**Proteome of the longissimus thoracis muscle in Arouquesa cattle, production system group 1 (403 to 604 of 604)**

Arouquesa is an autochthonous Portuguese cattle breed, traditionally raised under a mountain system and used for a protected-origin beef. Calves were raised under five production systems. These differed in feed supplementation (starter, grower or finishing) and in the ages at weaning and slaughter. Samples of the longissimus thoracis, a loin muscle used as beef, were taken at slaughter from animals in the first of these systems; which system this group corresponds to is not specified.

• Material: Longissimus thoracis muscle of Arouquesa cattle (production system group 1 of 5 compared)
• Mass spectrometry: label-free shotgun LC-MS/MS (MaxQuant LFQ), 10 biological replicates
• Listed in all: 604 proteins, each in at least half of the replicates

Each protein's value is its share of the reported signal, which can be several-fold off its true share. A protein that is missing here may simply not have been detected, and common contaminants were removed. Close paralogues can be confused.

Collagen alpha-1(IV) chain (COL4A1): 44 ppm; Heat shock protein beta-8 (HSPB8): 43 ppm, seen in 9 of 10; NADH dehydrogenase [ubiquinone] 1 beta subcomplex subunit 3 (NDUFB3): 43 ppm, seen in 8 of 10; ADP-ribosylation factor 3 (ARF3/ARF1/ARF2): 43 ppm, seen in 9 of 10; Protein phosphatase 3 catalytic subunit alpha (PPP3CA): 43 ppm, seen in 8 of 10; Alpha-ketoglutarate dehydrogenase component 4 (KGD4): 42 ppm; Proteasome subunit beta type-2 (PSMB2): 42 ppm; Prolyl endopeptidase (PREP): 42 ppm; Fatty acid-binding protein 5 (FABP5): 41 ppm, seen in 8 of 10; Myosin heavy chain 9 (MYH9): 40 ppm, seen in 9 of 10; NADH dehydrogenase [ubiquinone] 1 alpha subcomplex subunit 7 (NDUFA7): 40 ppm, seen in 8 of 10; Vesicle-associated membrane protein-associated protein B (VAPB): 40 ppm; Glycerol-3-phosphate phosphatase (PGP): 40 ppm, seen in 9 of 10; Prohibitin 1 (PHB1): 40 ppm; cAMP-dependent protein kinase type II-alpha regulatory subunit (PRKAR2A): 39 ppm, seen in 9 of 10; Hedgehog acyltransferase-like (HHATL): 39 ppm; Transcription elongation factor B (SIII), polypeptide 2 (18kDa, elongin B) (TCEB2): 39 ppm, seen in 9 of 10; NADH dehydrogenase [ubiquinone] 1 beta subcomplex subunit 9 (NDUFB9): 39 ppm, seen in 8 of 10; Protein kinase C and casein kinase substrate in neurons 3 (PACSIN3): 39 ppm; Lumican (LUM): 38 ppm.
Poly(rC)-binding protein 1 (PCBP1): 38 ppm, seen in 8 of 10; Elongation factor 1-alpha 1 (EEF1A1): 38 ppm, seen in 8 of 10; Dual specificity protein phosphatase (DUSP3): 38 ppm; Cadherin-13 (CDH13): 38 ppm, seen in 9 of 10; Annexin A11 (ANXA11): 38 ppm, seen in 9 of 10; NADH dehydrogenase [ubiquinone] iron-sulfur protein 4, mitochondrial (NDUFS4): 37 ppm, seen in 9 of 10; Collagen type XIV alpha 1 chain (COL14A1): 36 ppm, seen in 9 of 10; Trimeric intracellular cation channel type A (TMEM38A): 35 ppm, seen in 7 of 10; Aldo-keto reductase family 1 member A1 (AKR1A1): 35 ppm, seen in 7 of 10; CDGSH iron-sulfur domain-containing protein 1 (CISD1): 35 ppm, seen in 8 of 10; Heterogeneous nuclear ribonucleoprotein K (HNRNPK): 34 ppm; Myopalladin (MYPN): 34 ppm, seen in 8 of 10; MICOS complex subunit MIC19 (CHCHD3): 34 ppm, seen in 8 of 10; Protein RRP5 homolog (PDCD11): 33 ppm, seen in 7 of 10; Tubulin alpha-1B chain (TUBA1B): 33 ppm, seen in 7 of 10; Unc-45 myosin chaperone B (UNC45B): 33 ppm; Telethonin (TCAP): 33 ppm, seen in 7 of 10; Small ribosomal subunit protein eS7 (RPS7): 33 ppm; Clathrin heavy chain 1 (CLTC): 33 ppm; Transgelin (TAGLN): 33 ppm.
Glutathione S-transferase 3, mitochondrial (MGST3): 32 ppm; Phospholysine phosphohistidine inorganic pyrophosphate phosphatase (LHPP): 32 ppm; Acyl-CoA-binding protein (DBI): 32 ppm, seen in 8 of 10; Proteasome subunit alpha type-5 (PSMA5): 30 ppm, seen in 7 of 10; Small ribosomal subunit protein uS13 (RPS18): 30 ppm; Histidine rich calcium binding protein (HRC): 30 ppm; Bleomycin hydrolase (BLMH): 30 ppm; Sodium/potassium-transporting ATPase subunit alpha-2 (ATP1A2): 30 ppm, seen in 9 of 10; Dehydrogenase/reductase SDR family member 7C (DHRS7C): 29 ppm, seen in 9 of 10; DnaJ homolog subfamily B member 4 (DNAJB4): 29 ppm, seen in 8 of 10; NADH-cytochrome b5 reductase 1 (CYB5R1): 29 ppm, seen in 9 of 10; Myosin regulatory light chain 12B (MYL12B/MYL9): 28 ppm, seen in 9 of 10; Alcohol dehydrogenase class-3 (ADH5): 28 ppm, seen in 7 of 10; RNA-splicing ligase RtcB homolog (RTCB): 28 ppm, seen in 9 of 10; Mannose-6-phosphate isomerase (MPI): 28 ppm, seen in 8 of 10; Ubiquitin-conjugating enzyme E2 N (UBE2N): 28 ppm, seen in 6 of 10; Mitochondrial pyruvate carrier (MPC2): 27 ppm; Caveolin-1 (CAV1): 27 ppm, seen in 7 of 10; Transforming protein RhoA (RHOA/RHOC): 27 ppm; Dynein light chain 2, cytoplasmic (DYNLL2/DYNLL1): 27 ppm, seen in 7 of 10.
Junctophilin (JPH1): 27 ppm; Ubiquitin carboxyl-terminal hydrolase (USP5): 27 ppm; Small ribosomal subunit protein uS5 (RPS2): 26 ppm; Serine/threonine-protein phosphatase 2A 65 kDa regulatory subunit A alpha isoform (PPP2R1A): 26 ppm, seen in 8 of 10; Alpha-1B-glycoprotein (A1BG): 26 ppm, seen in 7 of 10; LMOD3 protein (LMOD3): 26 ppm, seen in 7 of 10; Microtubule-associated protein (MAP4): 26 ppm; Inactive ADP-ribosyltransferase ARH2 (ADPRHL1): 26 ppm, seen in 6 of 10; Proteasome subunit alpha type-3 (PSMA3): 26 ppm; NADH dehydrogenase [ubiquinone] 1 alpha subcomplex subunit 2 (NDUFA2): 26 ppm, seen in 5 of 10; Uncharacterized protein (LAMB2): 25 ppm, seen in 9 of 10; Beta-sarcoglycan (SGCB): 25 ppm, seen in 7 of 10; Y-box-binding protein 1 (YBX1): 25 ppm, seen in 9 of 10; Tubulin alpha-1D chain (TUBA1D): 25 ppm, seen in 8 of 10; Syntrophin beta 1 (SNTB1): 25 ppm, seen in 8 of 10; Y-box binding protein 3 (YBX3): 24 ppm; N-acetyltaurine hydrolase (PTER): 24 ppm; Thioredoxin like 1 (TXNL1): 24 ppm, seen in 9 of 10; Heterogeneous nuclear ribonucleoproteins A2/B1 (HNRNPA2B1): 24 ppm; Haloacid dehalogenase-like hydrolase domain-containing protein 2 (HDHD2): 24 ppm, seen in 9 of 10.
T-complex protein 1 subunit eta (CCT7): 23 ppm, seen in 9 of 10; NAD(P)H-hydrate epimerase (NAXE): 23 ppm, seen in 6 of 10; Spectrin beta chain (SPTB): 23 ppm, seen in 9 of 10; Actin, alpha cardiac muscle 1 (ACTC1): 23 ppm, seen in 5 of 10; Voltage-dependent L-type calcium channel subunit alpha (CACNA1S): 22 ppm, seen in 9 of 10; Voltage-dependent L-type calcium channel subunit beta-1 (CACNB1): 22 ppm; Laminin subunit beta 1 (LAMB1): 22 ppm, seen in 9 of 10; Striated muscle enriched protein kinase (SPEG): 21 ppm; CXXC motif containing zinc binding protein (CZIB): 21 ppm, seen in 7 of 10; Small ribosomal subunit protein uS9 (RPS16): 21 ppm, seen in 8 of 10; Delta-1-pyrroline-5-carboxylate dehydrogenase, mitochondrial (ALDH4A1): 21 ppm, seen in 8 of 10; NADH dehydrogenase [ubiquinone] iron-sulfur protein 7, mitochondrial (NDUFS7): 21 ppm, seen in 6 of 10; T-complex protein 1 subunit delta (CCT4): 21 ppm, seen in 8 of 10; COP9 signalosome subunit 2 (COPS2): 20 ppm; Nucleosome assembly protein 1-like 4 (NAP1L4): 20 ppm, seen in 9 of 10; NADH dehydrogenase [ubiquinone] 1 beta subcomplex subunit 6 (NDUFB6): 20 ppm, seen in 6 of 10; T-complex protein 1 subunit zeta (CCT6A): 20 ppm, seen in 9 of 10; Coenzyme Q10 homolog A (S. cerevisiae) (COQ10A): 20 ppm, seen in 7 of 10; Histone H2B type 1-K (H2BC12/H2BC15): 19 ppm, seen in 5 of 10; Proteasome subunit beta type-3 (PSMB3): 19 ppm, seen in 5 of 10.
Large ribosomal subunit protein uL10 (RPLP0): 19 ppm, seen in 7 of 10; Progesterone receptor membrane component 2 (PGRMC2): 19 ppm, seen in 6 of 10; Calsequestrin (CASQ2): 19 ppm, seen in 5 of 10; Calpain-2 catalytic subunit (CAPN2): 18 ppm, seen in 7 of 10; Methanethiol oxidase (SELENBP1): 18 ppm, seen in 6 of 10; Farnesyl pyrophosphate synthase (FDPS): 17 ppm, seen in 8 of 10; Large ribosomal subunit protein uL3-like (RPL3L): 17 ppm, seen in 7 of 10; Profilin-2 (PFN2): 17 ppm, seen in 8 of 10; Large ribosomal subunit protein eL8 (RPL7A): 17 ppm, seen in 8 of 10; Ras-related C3 botulinum toxin substrate 1 (RAC1): 17 ppm, seen in 6 of 10; Synaptopodin (SYNPO): 17 ppm; Actin related protein 1A (ACTR1A): 17 ppm, seen in 8 of 10; Endothelial differentiation-related factor 1 (EDF1): 17 ppm, seen in 9 of 10; Amine oxidase [copper-containing] 3 (AOC3): 17 ppm, seen in 7 of 10; Calmodulin (CALM): 16 ppm, seen in 8 of 10; NAD-dependent protein deacylase sirtuin-5, mitochondrial (SIRT5): 16 ppm, seen in 6 of 10; 3-hydroxyisobutyrate dehydrogenase, mitochondrial (HIBADH): 16 ppm, seen in 7 of 10; Geranylgeranyl transferase type-2 subunit alpha (RABGGTA): 16 ppm, seen in 7 of 10; Small ribosomal subunit protein uS10 (RPS20): 15 ppm, seen in 7 of 10; PDZ and LIM domain protein 1 (PDLIM1): 15 ppm, seen in 6 of 10.
Peroxiredoxin-5, mitochondrial (PRDX5): 15 ppm, seen in 6 of 10; Serine/threonine-protein phosphatase 2A 55 kDa regulatory subunit B (PPP2R2A): 15 ppm, seen in 9 of 10; SERPINE1 mRNA binding protein 1 (SERBP1): 15 ppm, seen in 8 of 10; Proteasome activator complex subunit 1 (PSME1): 15 ppm, seen in 7 of 10; Leukotriene A-4 hydrolase (LTA4H): 15 ppm, seen in 9 of 10; Protein phosphatase 1 regulatory subunit 27 (PPP1R27): 15 ppm, seen in 9 of 10; Sulfurtransferase (MPST): 14 ppm, seen in 7 of 10; Aminopeptidase-like 1 (NPEPL1): 14 ppm, seen in 6 of 10; Karyopherin subunit beta 1 (KPNB1): 14 ppm, seen in 6 of 10; COP9 signalosome complex subunit 3 (COPS3): 14 ppm, seen in 8 of 10; Ras-related protein Rab-1B (RAB1B): 14 ppm, seen in 5 of 10; Cell division control protein 42 homolog (CDC42): 14 ppm, seen in 8 of 10; NIMA related kinase 7 (NEK7): 14 ppm, seen in 7 of 10; Delta-aminolevulinic acid dehydratase (ALAD): 14 ppm, seen in 6 of 10; Protein disulfide isomerase family A member 6 (PDIA6): 13 ppm, seen in 7 of 10; Serine/threonine-protein phosphatase (PPP5C): 13 ppm, seen in 8 of 10; Macrophage migration inhibitory factor (MIF): 13 ppm, seen in 5 of 10; 26S proteasome non-ATPase regulatory subunit 11 (PSMD11): 13 ppm, seen in 6 of 10; Dual specificity mitogen-activated protein kinase kinase 6 (MAP2K6): 13 ppm, seen in 6 of 10; Programmed cell death protein 5 (PDCD5): 12 ppm, seen in 9 of 10.
Collagen alpha-1(III) chain (COL3A1): 12 ppm, seen in 6 of 10; 26S proteasome regulatory subunit 6B (PSMC4): 12 ppm, seen in 7 of 10; Large ribosomal subunit protein uL14 (RPL23): 12 ppm, seen in 5 of 10; Phosphoglycerate mutase 1 (PGAM1): 12 ppm, seen in 6 of 10; Glutamyl-prolyl-tRNA synthetase (EPRS1): 12 ppm, seen in 8 of 10; Large ribosomal subunit protein eL15 (RPL15): 12 ppm, seen in 9 of 10; Nuclear transport factor 2 (NUTF2): 11 ppm, seen in 5 of 10; ATPase inhibitor, mitochondrial (ATP5IF1): 11 ppm, seen in 9 of 10; Protein kinase domain-containing protein (MAP3K20): 10 ppm, seen in 5 of 10; GMP reductase (GMPR): 10 ppm, seen in 5 of 10; Very-long-chain enoyl-CoA reductase (TECR): 10 ppm, seen in 5 of 10; T-complex protein 1 subunit theta (CCT8): 10 ppm, seen in 6 of 10; Ankyrin repeat domain-containing protein 1 (ANKRD1): 10 ppm, seen in 5 of 10; 1-phosphatidylinositol 4,5-bisphosphate phosphodiesterase delta-4 (PLCD4): 10 ppm, seen in 8 of 10; Small ribosomal subunit protein eS25 (RPS25): 9.9 ppm, seen in 6 of 10; Small ribosomal subunit protein eS10 (RPS10): 9.8 ppm, seen in 5 of 10; Dystrobrevin alpha (DTNA): 9.7 ppm, seen in 6 of 10; Enoyl-CoA delta isomerase 2 (ECI2): 9.6 ppm, seen in 6 of 10; Solute carrier family 25 (Carnitine/acylcarnitine translocase), member 20 (SLC25A20): 9.6 ppm, seen in 6 of 10; Dehydrogenase/reductase SDR family member 11 (DHRS11): 9.5 ppm, seen in 5 of 10.
Protein-glutamine gamma-glutamyltransferase 2 (TGM2): 9.4 ppm, seen in 6 of 10; Heat shock protein family A (Hsp70) member 4 (HSPA4): 9.4 ppm, seen in 8 of 10; 5-nucleotidase, cytosolic IA (NT5C1A): 9.4 ppm, seen in 5 of 10; Tripartite motif-containing protein 54 (TRIM54): 9.2 ppm, seen in 5 of 10; Small ribosomal subunit protein eS1 (RPS3A): 9.2 ppm, seen in 8 of 10; Sodium/potassium-transporting ATPase subunit beta (ATP1B1): 9 ppm, seen in 8 of 10; 5-nucleotidase (NT5C3A): 8.7 ppm, seen in 5 of 10; T-complex protein 1 subunit gamma (CCT3): 8.6 ppm, seen in 5 of 10; Basigin (BSG): 8.6 ppm, seen in 6 of 10; Cardiomyopathy associated 5 (CMYA5): 8.5 ppm; Xin actin binding repeat containing 2 (XIRP2): 8.4 ppm, seen in 8 of 10; Eukaryotic translation initiation factor 4 gamma 1 (EIF4G1): 8.3 ppm, seen in 8 of 10; Annexin A4 (ANXA4): 8.3 ppm, seen in 5 of 10; Cullin 5 (CUL5): 8.3 ppm, seen in 6 of 10; Lamin B2 (LMNB2): 8.1 ppm, seen in 9 of 10; Supervillin (SVIL): 7.8 ppm, seen in 6 of 10; Moesin (MSN): 7.4 ppm, seen in 9 of 10; Polyadenylate-binding protein 1 (PABPC1): 7.1 ppm, seen in 5 of 10; Enoyl-CoA hydratase 1 (ECH1): 7 ppm, seen in 5 of 10; LRRC20 protein (LRRC20): 7 ppm, seen in 5 of 10.
Sarcoglycan delta (SGCD): 6.9 ppm, seen in 5 of 10; DEAD-box helicase 3 X-linked (DDX3X): 6.8 ppm, seen in 6 of 10; RAB5B, member RAS oncogene family (RAB5B): 6.8 ppm, seen in 5 of 10; Electron transfer flavoprotein-ubiquinone oxidoreductase, mitochondrial (ETFDH): 6.7 ppm, seen in 5 of 10; UBX domain-containing protein 1 (UBXN1): 6.6 ppm, seen in 7 of 10; Peptidyl-prolyl cis-trans isomerase FKBP4 (FKBP4): 6.6 ppm, seen in 5 of 10; Fibrillin-1 (FBN1): 5.9 ppm; Glutaredoxin-3 (GLRX3): 5.8 ppm, seen in 6 of 10; Methionine aminopeptidase 2 (METAP2): 5.4 ppm, seen in 5 of 10; PDGFA associated protein 1 (PDAP1): 5.1 ppm; Small ribosomal subunit protein RACK1 (RACK1): 5 ppm, seen in 5 of 10; Signal recognition particle 19 kDa protein (SRP19): 4.7 ppm, seen in 6 of 10; Glycerol-3-phosphate dehydrogenase, mitochondrial (GPD2): 4.3 ppm, seen in 7 of 10; 26S proteasome non-ATPase regulatory subunit 1 (PSMD1): 4.3 ppm, seen in 5 of 10; Fibulin-5 (FBLN5): 4.3 ppm, seen in 5 of 10; DNA damage-binding protein 1 (DDB1): 3.9 ppm, seen in 5 of 10; Threonine--tRNA ligase 1, cytoplasmic (TARS1): 3.7 ppm, seen in 5 of 10; Microtubule-associated protein RP/EB family member 2 (MAPRE2): 3.7 ppm, seen in 8 of 10; RNA 3'-terminal phosphate cyclase (RTCA): 2.6 ppm, seen in 5 of 10; Caveolae associated protein 2 (CAVIN2): 2.1 ppm, seen in 5 of 10.
Large ribosomal subunit protein eL18 (RPL18): 1.1 ppm; Non-muscle caldesmon (CALD1): 0.76 ppm.